== RAB3IL1, Guanine nucleotide exchange factor for Rab-3A, Homo sapiens [Q8TBN0] ==

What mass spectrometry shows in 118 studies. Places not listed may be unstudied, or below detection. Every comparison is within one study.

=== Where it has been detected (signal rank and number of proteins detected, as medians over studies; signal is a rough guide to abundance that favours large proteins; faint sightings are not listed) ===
bone marrow reticulocytes — rank 310 of 1700 (1 study)
reticulocytes — rank 370 of 1200 (1 study)
imBMEP-A cells — rank 1000 of 3500 (1 study)
iPSC-derived macrophages — rank 1500 of 7200 (2 studies, 1200 to 1700)
microglia — rank 1600 of 7200 (1 study)
blood — rank 1500 of 3400 (1 study)
midbrain organoids — rank 2200 of 6300 (1 study)
gingival fibroblasts (Homo sapiens with Human alphaherpesvirus 1) — rank 2100 of 5200 (1 study)
pelvis bone marrow — rank 2200 of 5500 (1 study)
hematopoietic stem cells — rank 1900 of 3500 (1 study)
vertebra bone marrow — rank 2400 of 5400 (1 study)
H460 cells — rank 2800 of 6500 (1 study)
pelvis — rank 2500 of 5400 (1 study)
iPSC-derived retinal pigment epithelium — rank 3100 of 7600 (1 study)
retinal pigment epithelium — rank 3300 of 7100 (1 study)
HFFF-TERT fibroblasts (Homo sapiens with Human betaherpesvirus 5) — rank 3500 of 7800 (1 study)
K562 cells — rank 3500 of 7000 (15 studies, middle half 3000 to 4000)
1321N1 cells — rank 4300 of 11000 (1 study)
skull — rank 3200 of 5100 (1 study)
vertebra — rank 3400 of 5700 (1 study)
HFFF-TERT fibroblasts (Homo sapiens with human cytomegalovirus) — rank 3900 of 7300 (1 study)
kidney — rank 3700 of 6400 (1 study)
choroid plexus organoids — rank 3700 of 6300 (1 study)
ovarian tumor — rank 4500 of 8900 (1 study)
iPSC-derived microglia — rank 3900 of 6700 (2 studies, 3700 to 4100)
fibroblasts (Homo sapiens with human cytomegalovirus) — rank 3900 of 6600 (1 study)
monocyte-derived macrophages — rank 3600 of 5700 (2 studies, 3500 to 3800)
HFFF2 cells (Homo sapiens with Human betaherpesvirus 5) — rank 4100 of 6800 (1 study)
adrenal gland — rank 4200 of 6900 (2 studies, 3400 to 4900)
pleura — rank 3700 of 5500 (1 study)
thoracic aorta — rank 4200 of 6800 (1 study)
cerebral organoids — rank 4500 of 7800 (1 study)
embryoid bodies — rank 4800 of 8900 (1 study)
A549 cells — rank 4300 of 7000 (2 studies, 4300 to 4400)
colon cancer cells — rank 4000 of 6100 (1 study)
kidney cortex — rank 4100 of 6200 (1 study)
2-cell embryo — rank 4100 of 6100 (1 study)
trophectoderm-like cells — rank 4900 of 8600 (1 study)
breast — rank 4600 of 7300 (1 study)
kidney tubulointerstitium — rank 4500 of 6800 (1 study)
mesangial cells — rank 4500 of 6800 (1 study)
Merkel cell carcinoma xenograft tumor (Homo sapiens with Mus musculus) — rank 5600 of 11000 (1 study)
D283 Med cells — rank 5400 of 9600 (1 study)
DLD-1 cells — rank 4900 of 7800 (2 studies, 3800 to 6000)
HCT116 cells — rank 5200 of 8700 (5 studies, 4200 to 6000)
Ewing sarcoma cells — rank 4800 of 7300 (1 study)
KCNR cells — rank 5300 of 8700 (1 study)
HMC3 cells — rank 5200 of 8200 (1 study)
Huh7 cells — rank 5700 of 9800 (3 studies, 2800 to 6800)
PANC-1 cells — rank 5300 of 8400 (1 study)
endothelial colony forming cells — rank 5300 of 8300 (1 study)
SK-N-BE(2) cells — rank 5100 of 7600 (1 study)
HEK293T cells — rank 4900 of 7000 (1 study)
THP-1 cells — rank 4900 of 7100 (1 study)
lentoid bodies — rank 5800 of 8700 (1 study)
MDA-MB-468 cells — rank 6500 of 11000 (1 study)
A375 cells — rank 6000 of 9000 (1 study)
SH-SY5Y cells — rank 6100 of 8900 (2 studies, 5800 to 6500)
foreskin fibroblasts — rank 6200 of 9000 (1 study)
SK-MEL-28 cells — rank 7000 of 11000 (1 study)
LS180 cells — rank 7600 of 11000 (1 study)

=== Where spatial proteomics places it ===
cytosol — HEK293 cells, SGBS preadipocytes
nucleus — U2OS cells
cytosol, including cytoskeleton — MCF7 cells

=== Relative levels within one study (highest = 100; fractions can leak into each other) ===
HCC1569 cells 100, BT-549 cells 93, HCC1187 cells 72, MCF7 cells 53, down to LCC2 cells 39
MDA-MB-157 cells 100, HCC1143 cells 68, SUM149PT cells 50, HCC38 cells 46, down to HCC1419 cells 30
BT-549 cells 100, MDA-MB-468 cells 78, HCC2157 cells 76, HCC1599 cells 73, down to MDA-MB-453 cells 36
COG-LL-355h cells 100, A3 cells 25, REH cells 20, KARPAS-45 cells 17, down to CCRF-CEM cells 8
PLC/PRF/5 cells 100, HuH-6 cells 95, Huh7 cells 33, HuH-1 cells 26, down to HLF cells 2
PLC/PRF/5 cells 100, Huh-6 cells 96, Huh7 cells 33, HuH-1 cells 26, down to HLF cells 2
bone marrow reticulocytes 100, reticulocytes 53
K562 cells 100, MOLM-16 cells 12, NOMO-1 cells 7

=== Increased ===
osteogenic induction for 14 days vs growth medium (day 0), mock control cells [human ASC/TERT1 adipose-derived mesenchymal stem cells carrying an empty vector]: 2.3× (n=3)
osteogenic induction for 14 days vs growth medium (day 0), control shRNA cells [human ASC/TERT1 adipose-derived mesenchymal stem cells carrying a control shRNA vector]: 2.1× (n=3)
bone marrow (immature) reticulocytes vs circulating reticulocytes [human bone marrow reticulocytes vs human circulating reticulocytes isolated from peripheral blood]: 1.8× (n=4)
Torin plus ATR inhibitor vs Torin alone [cultured human cells (FamB set)]: 1.7× (n=4)
embryoid bodies vs iPSCs [embryoid bodies differentiated from human hi12 iPSCs vs human hi12 induced pluripotent stem cells]: 2× (n=3)
embryoid body differentiation vs undifferentiated stem cells [embryoid bodies differentiated from human HS980 embryonic stem cells vs human HS980 embryonic stem cells]: 2.2× (n=3)
late basophilic stage vs proerythroblast/early basophilic stage [FACS-sorted erythroid cells from in vitro differentiation of human CD34+ hematopoietic stem and progenitor cells]: 1.6× (n=4)
polychromatophilic stage vs late basophilic stage [FACS-sorted erythroid cells from in vitro differentiation of human CD34+ hematopoietic stem and progenitor cells]: 1.7× (n=4)
gefitinib-resistant HCC827/GR vs parental HCC827 [human HCC827 lung adenocarcinoma cells]: 1.8× (n=3)
day 11 vs day 7 of culture [human hematopoietic stem cells cultured ex vivo]: 3.5× (n=4)
10 mM FAC vs untreated [human Huh7 hepatoma cells]: 1.6× (n=4)
replicative senescent vs proliferative [NP-40-insoluble fraction of human IMR90 lung fibroblasts]: 2.1× (n=4)
replicative senescent vs proliferative, both ATP-supplemented [NP-40-insoluble fraction of human IMR90 lung fibroblasts]: 2.4× (n=4)
serum starvation (0.01% FBS, 1 day) vs complete medium [proliferative early-passage human IMR90 lung fibroblasts]: 1.7× (n=3)
replicative senescence vs proliferative cells [human IMR90 lung fibroblasts]: 1.9× (n=4)
replicative senescence vs proliferative [human IMR90 lung fibroblasts]: 1.8× (n=4)
replicative senescence vs proliferative, both treated with 8 uM Bortezomib for 4 h [human IMR90 lung fibroblasts]: 2.2× (n=4)
induced hepatocytes vs iPSCs, both control [induced hepatocytes differentiated from human iPSCs in culture vs human induced pluripotent stem cells]: quantified only in iHep control (n=5)
day 4 of differentiation vs day 0 iPSCs [human Ff-I01 iPSCs differentiated into hepatocyte-like cells in 2D culture]: 2.5× (n=2)
day 9 of differentiation vs day 0 iPSCs [human Ff-I01 iPSCs differentiated into hepatocyte-like cells in 2D culture]: 2.7× (n=3)
day 11 of differentiation vs day 0 iPSCs [human Ff-I01 iPSCs differentiated into hepatocyte-like cells in 2D culture]: 4.8× (n=3)
day 13 of differentiation vs day 0 iPSCs [human Ff-I01 iPSCs differentiated into hepatocyte-like cells in 2D culture]: 5.5× (n=3); this study has 2 more such comparisons
LIN28A overexpression vs empty vector [human K562 cells stably transduced with a lentiviral vector]: 1.5× (n=3)
IFN-γ (48 h) vs no IFN-γ, both with negative control siRNA [human NCI-H1944 lung adenocarcinoma cells]: 1.7× (n=3)
IFN-γ (48 h) vs no IFN-γ, both with PTP4A1 siRNA [human NCI-H1944 lung adenocarcinoma cells]: 1.6× (n=3)
JWJ-01-306 (3 days) vs DMSO [human pancreatic ductal adenocarcinoma cells]: 1.6× (n=3)
10 µM TBBPA vs DMSO (8 days) [in vitro differentiated human SGBS adipocytes]: 2.4× (n=4)
10 µM TCBPA vs DMSO (8 days) [in vitro differentiated human SGBS adipocytes]: 2.1× (n=4)
FT671 vs DMSO, undifferentiated [human SH-SY5Y neuroblastoma cells]: quantified only in Undiff FT671 (n=3)
EL133 vs DMSO [human U2OS cells]: 1.6× (n=4)

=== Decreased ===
doxycycline-induced EWSR1-FLI1 knockdown vs untreated [human A673 Ewing sarcoma cells with doxycycline-inducible EWSR1-FLI1 shRNA]: 2.9× (n=3)
triple-negative breast tumor vs matched adjacent non-tumor tissue [surgically resected breast tissue from patients with triple-negative breast cancer]: 1.8× (n=9)
rosiglitazone vs solvent control [adipocytes differentiated in culture from stromal vascular fraction cells of human subcutaneous adipose tissue]: 1.9× (n=7)
doxycycline-induced EWSR1-FLI1 knockdown vs untreated [human EW-7 Ewing sarcoma cells with doxycycline-inducible EWSR1-FLI1 shRNA]: 2.4× (n=3)
PNPLA3-I148M vs wild-type PNPLA3 [human Hep3B hepatoma cells with endogenous PNPLA3 (HiBiT-tagged)]: 1.3× (n=8)
vaccinia virus 12 h vs 18 h mock [human HFFF-TERT fibroblasts]: 1.3× (n=3)
vaccinia virus 18 h vs 18 h mock [human HFFF-TERT fibroblasts]: 1.4× (n=3)
day 2 vs day 0 of neuronal differentiation [H9 human embryonic stem cells differentiating into induced neurons by NGN2 induction]: 1.4× (n=2)
day 4 vs day 0 of neuronal differentiation [H9 human embryonic stem cells differentiating into induced neurons by NGN2 induction]: 2.1× (n=2)
day 6 vs day 0 of neuronal differentiation [H9 human embryonic stem cells differentiating into induced neurons by NGN2 induction]: 2.8× (n=2)
day 8 vs day 0 of neuronal differentiation [H9 human embryonic stem cells differentiating into induced neurons by NGN2 induction]: 2.2× (n=2); this study has 2 more such comparisons
iPSC 201B7 vs parental dermal fibroblasts [human induced pluripotent stem cells 201B7 vs human dermal fibroblasts HDF1388 in culture]: 6.8× (n=3)
HSV-1 (MOI 0.1, 5 days) vs mock infection [human iPSC-derived (KOLF2.1J) neurons differentiated for 21 days]: 1.6× (n=3)
HSV-1 (MOI 1, 5 days) vs mock infection [human iPSC-derived (KOLF2.1J) neurons differentiated for 21 days]: 1.6× (n=3)
imatinib-resistant ImR vs parental K562, both drug-free [human K562 chronic myeloid leukemia cells and their imatinib-resistant derivative ImR]: 1.6× (n=4)
MALAT1 knockdown vs negative control [human LM3 hepatocellular carcinoma cells]: quantified only in control (n=3)
large cell neuroendocrine carcinoma vs adenocarcinoma [early-stage non-small cell lung cancer tumours]: 1.4× (n=10)
M1 polarization (LPS + IFN-gamma) vs M2 polarization (IL-4 + IL-13) [in vitro polarized macrophages derived from blood monocytes of healthy donors]: quantified only in M2 macrophages (n=3)
ALKAL2 with lorlatinib vs ALKAL2 alone, 24 h [human NB1 neuroblastoma cells]: 1.7× (n=2)
doxycycline-induced EWSR1-FLI1 knockdown vs untreated [human POE Ewing sarcoma cells with doxycycline-inducible EWSR1-FLI1 shRNA]: 2.8× (n=3)
doxycycline-induced EWSR1-FLI1 knockdown vs untreated [human RD-ES Ewing sarcoma cells with doxycycline-inducible EWSR1-FLI1 shRNA]: 4.3× (n=3)
48 h after enzymatic dissociation vs undissociated monolayer [human induced pluripotent stem cell-derived retinal pigment epithelium monolayers]: 1.5× (n=3)
doxycycline-induced EWSR1-FLI1 knockdown vs untreated [human RH-1 Ewing sarcoma cells with doxycycline-inducible EWSR1-FLI1 shRNA]: 1.8× (n=3)
hypoxia vs normoxia, both at pH 6.4 [human SW1222 colorectal cancer cells]: 1.9× (n=3)
2% DMSO vs N2B27 medium without DMSO [human naive pluripotent stem cells differentiated in 2D culture toward trophectoderm]: 1.8×
reconditioning with whole blood vs decellularized [tissue-engineered human veins]: 1.3× (n=15)

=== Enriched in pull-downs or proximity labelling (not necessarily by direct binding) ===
TurboID-PARP7 pull-down vs parental cells without TurboID [streptavidin pull-downs of biotinylated proteins from human HAP1 cells]: quantified only in TurboID-PARP7 (n=3)

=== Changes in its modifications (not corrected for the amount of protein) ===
S168 phosphorylation (Q8TBN0): 10% serum (10 min) vs untreated [human cardiac myocytes (HCM) in culture]: 2.1× higher (n=4)
S168 phosphorylation (Q8TBN0): 10% serum (10 min) vs untreated [human DLD-1 cells]: 1.8× higher (n=4)
S168 phosphorylation (Q8TBN0): 10% serum (10 min) vs untreated [human HaCaT cells]: 1.6× higher (n=4)
S168 phosphorylation (Q8TBN0): Salmonella infection (30 min) vs uninfected [human HCT116 cells]: 1.6× higher (n=3)
S168 phosphorylation (Q8TBN0): Salmonella infection for 2 h vs 30 min [human HCT116 cells]: 1.6× lower (n=3)
S168 phosphorylation (Q8TBN0): 10 µM ALGERNON (72 h) vs untreated [human U251 glioblastoma cells]: 1.7× higher (n=4)
S179 phosphorylation (Q8TBN0): 10% serum (10 min) vs untreated [human cardiac myocytes (HCM) in culture]: 13× higher (n=4)
S179 phosphorylation (Q8TBN0): MRTX1257 (24 h) vs DMSO [human MIA PaCa-2 pancreatic cancer cells]: 1.3× lower (n=4)
S179 phosphorylation (Q8TBN0): DYRK1B-SFB overexpression (doxycycline, 36 h) vs DYRK1B control line [human RPE1 epithelial cells]: 1.4× lower (n=2)
S179 phosphorylation (Q8TBN0): DYRK1A(WT)-SFB overexpression vs parental [human RPE-1 retinal pigment epithelial cells]: 2.1× lower (n=4)
S179 phosphorylation (Q8TBN0): kinase-dead DYRK1A(K188R)-SFB vs wild-type DYRK1A-SFB overexpression [human RPE-1 retinal pigment epithelial cells]: 2.4× higher (n=4)
S179 phosphorylation (Q8TBN0): 4 days vs 0 min of differentiation [human pluripotent stem cells differentiating into cerebral organoids]: 1.9× lower (n=4)
S179 phosphorylation (Q8TBN0): 8 days vs 0 min of differentiation [human pluripotent stem cells differentiating into cerebral organoids]: 2× lower (n=4)
S179 phosphorylation (Q8TBN0): LB-100 (4 µM, 12 h) vs untreated [human SW-480 colorectal adenocarcinoma cells]: 1.5× higher (n=4)
S68 phosphorylation (Q8TBN0): 14H SGK inhibitor vs DMSO, both with IGF1 [human HEK293 cells]: 1.5× lower (n=3)
S68 phosphorylation (Q8TBN0): PIM3 overexpression vs control [human liver cancer cells]: 2.4× lower (n=3)